Oryza sativa Os04g0688300, Peroxidase

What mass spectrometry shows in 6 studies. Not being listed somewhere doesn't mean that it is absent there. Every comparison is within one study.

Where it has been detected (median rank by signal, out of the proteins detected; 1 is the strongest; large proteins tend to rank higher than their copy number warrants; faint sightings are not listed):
* seedling [#120 of 4200 (1 study)]
* shoot [#250 of 4300 (1 study)]
* shoot (Oryza sativa with Rhizoctonia solani) [#280 of 4300 (1 study)]
* leaf (Oryza sativa with Schizotetranychus oryzae) [#260 of 510 (1 study)]
* leaf [#2600 of 7500 (3 studies, 1900 to 5500)]

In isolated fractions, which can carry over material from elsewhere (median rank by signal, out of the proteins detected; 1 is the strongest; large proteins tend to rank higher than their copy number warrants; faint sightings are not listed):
* shoot, extracellular vesicles [#1000 of 3900 (1 study)]

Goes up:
* leaves of greenhouse-grown Oryza sativa cv. Nipponbare plants | Schizotetranychus oryzae infestation vs control | 2.3x (n=3)
* leaves of two-week-old hydroponically grown rice plants | 150 mM NaCl (12 h) vs untreated | 2.3x (n=3)